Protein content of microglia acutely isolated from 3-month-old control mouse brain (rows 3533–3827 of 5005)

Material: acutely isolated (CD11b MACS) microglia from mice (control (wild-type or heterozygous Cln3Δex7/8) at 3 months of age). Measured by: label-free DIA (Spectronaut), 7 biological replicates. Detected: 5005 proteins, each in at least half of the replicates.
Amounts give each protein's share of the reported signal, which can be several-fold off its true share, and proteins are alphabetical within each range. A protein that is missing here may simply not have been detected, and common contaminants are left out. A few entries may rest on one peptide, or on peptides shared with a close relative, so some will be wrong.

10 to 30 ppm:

| Gene | Name |
| --- | --- |
| Aacs | Acetoacetyl-CoA synthetase |
| Abhd11 | sn-1-specific diacylglycerol lipase ABHD11 |
| Acot2 | Acyl-coenzyme A thioesterase 2, mitochondrial |
| Acox1 | Peroxisomal acyl-coenzyme A oxidase 1 |
| Adnp | Activity-dependent neuroprotector homeobox protein |
| Aftph | Aftiphilin |
| Akt2 | RAC-beta serine/threonine-protein kinase |
| Alad | Delta-aminolevulinic acid dehydratase |
| Anapc2 | Anaphase-promoting complex subunit 2 |
| Ap1s1 | AP-1 complex subunit sigma-1A |
| Ap3s2 | AP-3 complex subunit sigma-2 |
| Apaf1 | Apoptotic protease-activating factor 1 |
| Appl2 | DCC-interacting protein 13-beta |
| Arfgef2 | Brefeldin A-inhibited guanine nucleotide-exchange protein 2 |
| Arhgap18 | Rho GTPase-activating protein 18 |
| Arhgef12 | Rho guanine nucleotide exchange factor 12 |
| Ass1 | Argininosuccinate synthase |
| Atg12 | Ubiquitin-like protein ATG12 |
| Atg4b | Cysteine protease ATG4B |
| Atxn3 | Ataxin-3 |
| Bag3 | BAG family molecular chaperone regulator 3 |
| Bcam | Basal cell adhesion molecule |
| Bcap29 | B-cell receptor-associated protein 29 |
| Bcat1 | Branched-chain-amino-acid aminotransferase, cytosolic |
| Bco2 | Carotenoid-cleaving dioxygenase, mitochondrial |
| Bloc1s3 | Biogenesis of lysosome-related organelles complex 1 subunit 3 |
| Bloc1s4 | Biogenesis of lysosome-related organelles complex 1 subunit 4 |
| Bod1l | Biorientation of chromosomes in cell division protein 1-like 1 |
| Bpgm | Bisphosphoglycerate mutase |
| Bpnt2 | Golgi-resident adenosine 3',5'-bisphosphate 3'-phosphatase |
| Brd3 | Bromodomain-containing protein 3 |
| Brix1 | Ribosome biogenesis protein BRX1 homolog |
| Bsn | Protein bassoon |
| Bst2 | Bone marrow stromal antigen 2 |
| Btd | Biotinidase |
| C3ar1 | C3a anaphylatoxin chemotactic receptor |
| Cadm3 | Cell adhesion molecule 3 |
| Card19 | Caspase recruitment domain-containing protein 19 |
| Ccr5 | C-C chemokine receptor type 5 |
| Cd48 | CD48 antigen |
| Cdc42se2 | CDC42 small effector protein 2 |
| Cdk19 | Cyclin-dependent kinase 19 |
| Cdkal1 | Threonylcarbamoyladenosine tRNA methylthiotransferase |
| Cfap20 | Cilia- and flagella-associated protein 20 |
| Chchd6 | MICOS complex subunit Mic25 |
| Ciapin1 | Anamorsin |
| Clybl | Citramalyl-CoA lyase, mitochondrial |
| Cnot11 | CCR4-NOT transcription complex subunit 11 |
| Cnot3 | CCR4-NOT transcription complex subunit 3 |
| Creld1 | Protein disulfide isomerase Creld1 |
| Ctdp1 | RNA polymerase II subunit A C-terminal domain phosphatase |
| Ctr9 | RNA polymerase-associated protein CTR9 homolog |
| Cux1 | Homeobox protein cut-like 1 |
| Cyb5d2 | Neuferricin |
| Cyria | CYFIP-related Rac1 interactor A |
| D8Ertd738e | Leydig cell tumor 10 kDa protein homolog |
| Dap3 | Small ribosomal subunit protein mS29 |
| Dctpp1 | dCTP pyrophosphatase 1 |
| Ddhd2 | Triacylglycerol hydrolase DDHD2 |
| Ddt | D-dopachrome decarboxylase |
| Degs1 | Sphingolipid delta(4)-desaturase DES1 |
| Dennd6a | Protein DENND6A |
| Dhrs3 | Short-chain dehydrogenase/reductase 3 |
| Dnajc5 | DnaJ homolog subfamily C member 5 |
| Dok3 | Docking protein 3 |
| Dpp8 | Dipeptidyl peptidase 8 |
| Dtd2 | D-aminoacyl-tRNA deacylase 2 |
| Dtx3l | E3 ubiquitin-protein ligase DTX3L |
| Dym | Dymeclin |
| Dynlt1 | Dynein light chain Tctex-type 1 |
| Dyrk1a | Dual specificity tyrosine-phosphorylation-regulated kinase 1A |
| Edil3 | EGF-like repeat and discoidin I-like domain-containing protein 3 |
| Eeig2 | EEIG family member 2 |
| Eif1a | Eukaryotic translation initiation factor 1A |
| Eif2b1 | Translation initiation factor eIF2B subunit alpha |
| Elmod2 | ELMO domain-containing protein 2 |
| Emc10 | ER membrane protein complex subunit 10 |
| Endog | Endonuclease G, mitochondrial |
| Enpp2 | Autotaxin |
| Enpp5 | Ectonucleotide pyrophosphatase/phosphodiesterase family member 5 |
| Eogt | EGF domain-specific O-linked N-acetylglucosamine transferase |
| Erlin1 | Erlin-1 |
| Exosc8 | Exosome complex component RRP43 |
| Fbxo7 | F-box only protein 7 |
| Fchsd2 | F-BAR and double SH3 domains protein 2 |
| Ferry3 | FERRY endosomal RAB5 effector complex subunit 3 |
| Fhip2a | FHF complex subunit HOOK interacting protein 2A |
| Fig4 | Polyphosphoinositide phosphatase |
| Fkbp9 | Peptidyl-prolyl cis-trans isomerase FKBP9 |
| Flnb | Filamin-B |
| Flot1 | Flotillin-1 |
| Frmd8 | FERM domain-containing protein 8 |
| Fuca2 | Plasma alpha-L-fucosidase |
| Fyco1 | FYVE and coiled-coil domain-containing protein 1 |
| Gab1 | GRB2-associated-binding protein 1 |
| Gbp2 | Guanylate-binding protein 2 |
| Gdpd1 | Lysophospholipase D GDPD1 |
| Gk | Glycerol kinase |
| Gla | Alpha-galactosidase A |
| Gnl1 | Guanine nucleotide-binding protein-like 1 |
| Gnpnat1 | Glucosamine 6-phosphate N-acetyltransferase |
| Grcc10 | Protein C10 |
| Gtf2e1 | General transcription factor IIE subunit 1 |
| Gtf3c5 | General transcription factor 3C polypeptide 5 |
| H2-K1 | H-2 class I histocompatibility antigen, K-B alpha chain |
| Hars2 | Histidine--tRNA ligase, mitochondrial |
| Hectd1 | E3 ubiquitin-protein ligase HECTD1 |
| Hectd3 | E3 ubiquitin-protein ligase HECTD3 |
| Hepacam | Hepatic and glial cell adhesion molecule |
| Hint3 | Adenosine 5'-monophosphoramidase HINT3 |
| Hykk | Hydroxylysine kinase |
| Ift22 | Intraflagellar transport protein 22 homolog |
| Ikbkg | NF-kappa-B essential modulator |
| Inpp1 | Inositol polyphosphate 1-phosphatase |
| Ints4 | Integrator complex subunit 4 |
| Ipo4 | Importin-4 |
| Irag2 | Inositol 1,4,5-triphosphate receptor associated 2 |
| Itfg1 | T-cell immunomodulatory protein |
| Itm2c | Integral membrane protein 2C |
| Itpr3 | Inositol 1,4,5-trisphosphate-gated calcium channel ITPR3 |
| Itprid2 | Protein ITPRID2 |
| Kcnab2 | Voltage-gated potassium channel subunit beta-2 |
| Kif13a | Kinesin-like protein KIF13A |
| Kif1a | Kinesin-like protein KIF1A |
| Kyat3 | Kynurenine--oxoglutarate transaminase 3 |
| L2hgdh | L-2-hydroxyglutarate dehydrogenase, mitochondrial |
| Lair1 | Leukocyte-associated immunoglobulin-like receptor 1 |
| Lars2 | Probable leucine--tRNA ligase, mitochondrial |
| Lclat1 | Lysocardiolipin acyltransferase 1 |
| Lgals8 | Galectin-8 |
| Lpp | Lipoma-preferred partner homolog |
| Lrmda | Leucine-rich melanocyte differentiation-associated protein |
| Lrrc25 | Leucine-rich repeat-containing protein 25 |
| Lsm1 | U6 snRNA-associated Sm-like protein LSm1 |
| Map2k3 | Dual specificity mitogen-activated protein kinase kinase 3 |
| Marchf5 | E3 ubiquitin-protein ligase MARCHF5 |
| Mbd2 | Methyl-CpG-binding domain protein 2 |
| Mcu | Calcium uniporter protein, mitochondrial |
| Metap1 | Methionine aminopeptidase 1 |
| Mettl3 | N(6)-adenosine-methyltransferase catalytic subunit METTL3 |
| Mff | Mitochondrial fission factor |
| Micu1 | Calcium uptake protein 1, mitochondrial |
| Mindy3 | Ubiquitin carboxyl-terminal hydrolase MINDY-3 |
| Mix23 | Protein MIX23 |
| Mlycd | Malonyl-CoA decarboxylase, mitochondrial |
| Mospd2 | Motile sperm domain-containing protein 2 |
| Mras | Ras-related protein M-Ras |
| Mrpl21 | Large ribosomal subunit protein bL21m |
| Mrpl45 | Large ribosomal subunit protein mL45 |
| Mrpl58 | Large ribosomal subunit protein mL62 |
| Mrps9 | Small ribosomal subunit protein uS9m |
| Mrrf | Ribosome-recycling factor, mitochondrial |
| Msi2 | RNA-binding protein Musashi homolog 2 |
| mt-Nd2 | NADH-ubiquinone oxidoreductase chain 2 |
| Mt3 | Metallothionein-3 |
| Mtco1 | Cytochrome c oxidase subunit 1 |
| Myd88 | Myeloid differentiation primary response protein MyD88 |
| Myo1c | Unconventional myosin-Ic |
| Naa25 | N-alpha-acetyltransferase 25, NatB auxiliary subunit |
| Napb | Beta-soluble NSF attachment protein |
| Ncbp2 | Nuclear cap-binding protein subunit 2 |
| Ncbp3 | Nuclear cap-binding protein subunit 3 |
| Ndc1 | Nucleoporin NDC1 |
| Ndufaf3 | NADH dehydrogenase [ubiquinone] 1 alpha subcomplex assembly factor 3 |
| Nfkb2 | Nuclear factor NF-kappa-B p100 subunit |
| Ngly1 | Peptide-N(4)-(N-acetyl-beta-glucosaminyl)asparagine amidase |
| Niban2 | Protein Niban 2 |
| Nid1 | Nidogen-1 |
| Nrgn | Neurogranin |
| Nup37 | Nucleoporin Nup37 |
| Oas1a | 2'-5'-oligoadenylate synthase 1A |
| Ogfr | Opioid growth factor receptor |
| Osbpl2 | Oxysterol-binding protein-related protein 2 |
| Pam16 | Mitochondrial import inner membrane translocase subunit TIM16 |
| Pank4 | 4'-phosphopantetheine phosphatase |
| Parp12 | Protein mono-ADP-ribosyltransferase PARP12 |
| Parvb | Beta-parvin |
| Pcmtd1 | Protein-L-isoaspartate O-methyltransferase domain-containing protein 1 |
| Pgcka1 | PDCD10 and GCKIII kinases-associated protein 1 |
| Pigu | GPI-anchor transamidase component PIGU |
| Pik3cd | Phosphatidylinositol 4,5-bisphosphate 3-kinase catalytic subunit delta isoform |
| Pik3r6 | Phosphoinositide 3-kinase regulatory subunit 6 |
| Pip4k2c | Phosphatidylinositol 5-phosphate 4-kinase type-2 gamma |
| Pip4p2 | Type 2 phosphatidylinositol 4,5-bisphosphate 4-phosphatase |
| Pithd1 | PITH domain-containing protein 1 |
| Pold3 | DNA polymerase delta subunit 3 |
| Polr2d | DNA-directed RNA polymerase II subunit RPB4 |
| Polr2i | DNA-directed RNA polymerase II subunit RPB9 |
| Ppcs | Phosphopantothenate--cysteine ligase |
| Ppie | Peptidyl-prolyl cis-trans isomerase E |
| Ppt2 | Lysosomal thioesterase PPT2 |
| Prkab1 | 5'-AMP-activated protein kinase subunit beta-1 |
| Psmb5 | Proteasome subunit beta type-5 |
| Psmd10 | 26S proteasome non-ATPase regulatory subunit 10 |
| Psme3ip1 | PSME3-interacting protein |
| Psmg1 | Proteasome assembly chaperone 1 |
| Pum1 | Pumilio homolog 1 |
| Q8C3W1 | Uncharacterized protein C1orf198 homolog |
| Q9CWU4 | UPF0690 protein C1orf52 homolog |
| Qrich1 | Transcriptional regulator QRICH1 |
| Qrsl1 | Glutamyl-tRNA(Gln) amidotransferase subunit A, mitochondrial |
| Rab33b | Ras-related protein Rab-33B |
| Ranbp10 | Ran-binding protein 10 |
| Ranbp9 | Ran-binding protein 9 |
| Rbbp6 | E3 ubiquitin-protein ligase RBBP6 |
| Rbm5 | RNA-binding protein 5 |
| Rcor1 | REST corepressor 1 |
| Rhoc | Rho-related GTP-binding protein RhoC |
| Rhot2 | Mitochondrial Rho GTPase 2 |
| Ripk1 | Receptor-interacting serine/threonine-protein kinase 1 |
| Ripk2 | Receptor-interacting serine/threonine-protein kinase 2 |
| Rnaseh2a | Ribonuclease H2 subunit A |
| Rnaseh2c | Ribonuclease H2 subunit C |
| Rnf126 | E3 ubiquitin-protein ligase RNF126 |
| Rpa3 | Replication protein A 14 kDa subunit |
| Rpia | Ribose-5-phosphate isomerase |
| Rptor | Regulatory-associated protein of mTOR |
| Rrp1b | Ribosomal RNA processing protein 1 homolog B |
| Rrp9 | U3 small nucleolar RNA-interacting protein 2 |
| S100b | Protein S100-B |
| Sap130 | Histone deacetylase complex subunit SAP130 |
| Scrn1 | Secernin-1 |
| Sel1l | Protein sel-1 homolog 1 |
| Serhl | Serine hydrolase-like protein |
| Serpinb1a | Leukocyte elastase inhibitor A |
| Shmt1 | Serine hydroxymethyltransferase, cytosolic |
| Slc12a4 | Solute carrier family 12 member 4 |
| Slc16a1 | Monocarboxylate transporter 1 |
| Slc1a3 | Excitatory amino acid transporter 1 |
| Slc23a2 | Solute carrier family 23 member 2 |
| Slc25a46 | Mitochondrial outer membrane protein SLC25A46 |
| Slc38a3 | Sodium-coupled neutral amino acid transporter 3 |
| Slc40a1 | Ferroportin |
| Slc46a1 | Proton-coupled folate transporter |
| Slc8a1 | Sodium/calcium exchanger 1 |
| Smarcd1 | SWI/SNF-related matrix-associated actin-dependent regulator of chromatin subfamily D member 1 |
| Smpd2 | Sphingomyelin phosphodiesterase 2 |
| Sms | Spermine synthase |
| Snap29 | Synaptosomal-associated protein 29 |
| Snx8 | Sorting nexin-8 |
| Sowahc | Ankyrin repeat domain-containing protein SOWAHC |
| Sparcl1 | SPARC-like protein 1 |
| Sphk2 | Sphingosine kinase 2 |
| Sptlc2 | Serine palmitoyltransferase 2 |
| Srbd1 | S1 RNA-binding domain-containing protein 1 |
| Stk38l | Serine/threonine-protein kinase 38-like |
| Stx1a | Syntaxin-1A |
| Sumf1 | Formylglycine-generating enzyme |
| Sumf2 | Inactive C-alpha-formylglycine-generating enzyme 2 |
| Surf1 | Surfeit locus protein 1 |
| Sv2a | Synaptic vesicle glycoprotein 2A |
| Svip | Small VCP/p97-interacting protein |
| Syf2 | Pre-mRNA-splicing factor SYF2 |
| Syngap1 | Ras/Rap GTPase-activating protein SynGAP |
| Szrd1 | SUZ RNA-binding domain-containing |
| Tamm41 | Phosphatidate cytidylyltransferase, mitochondrial |
| Tars2 | Threonine--tRNA ligase, mitochondrial |
| Tatdn1 | Deoxyribonuclease TATDN1 |
| Tbc1d10b | TBC1 domain family member 10B |
| Tbk1 | Serine/threonine-protein kinase TBK1 |
| Tdrkh | Tudor and KH domain-containing protein |
| Ten1 | CST complex subunit TEN1 |
| Terf2ip | Telomeric repeat-binding factor 2-interacting protein 1 |
| Tex10 | Testis-expressed protein 10 |
| Thnsl1 | Threonine synthase-like 1 |
| Timm8b | Mitochondrial import inner membrane translocase subunit Tim8 B |
| Tmem167a | Protein kish-A |
| Tmem245 | Transmembrane protein 245 |
| Tmtc3 | Protein O-mannosyl-transferase TMTC3 |
| Tmub1 | Transmembrane and ubiquitin-like domain-containing protein 1 |
| Tor1aip2 | Torsin-1A-interacting protein 2 |
| Tor2a | Torsin-2A |
| Tpcn1 | Two pore calcium channel protein 1 |
| Trim12a | Tripartite motif-containing protein 12A |
| Trim14 | Tripartite motif-containing protein 14 |
| Trim33 | E3 ubiquitin-protein ligase TRIM33 |
| Trim65 | E3 ubiquitin-protein ligase TRIM65 |
| Trp53i11 | Tumor protein p53-inducible protein 11 |
| Tsen34 | tRNA-splicing endonuclease subunit Sen34 |
| Tsfm | Elongation factor Ts, mitochondrial |
| Tsr1 | Pre-rRNA-processing protein TSR1 homolog |
| Txndc9 | Thioredoxin domain-containing protein 9 |
| Ube2f | NEDD8-conjugating enzyme UBE2F |
| Ube2r2 | Ubiquitin-conjugating enzyme E2 R2 |
| Ubqln2 | Ubiquilin-2 |
| Uprt | Uracil phosphoribosyltransferase homolog |
| Wdr13 | WD repeat-containing protein 13 |
| Wipi2 | WD repeat domain phosphoinositide-interacting protein 2 |
| Xab2 | Pre-mRNA-splicing factor SYF1 |
| Zc3hc1 | Zinc finger C3HC-type protein 1 |
| Zfand6 | AN1-type zinc finger protein 6 |
| Zfyve21 | Zinc finger FYVE domain-containing protein 21 |
| Znf326 | DBIRD complex subunit ZNF326 |
| Znf330 | Zinc finger protein 330 |
| Znf787 | Zinc finger protein 787 |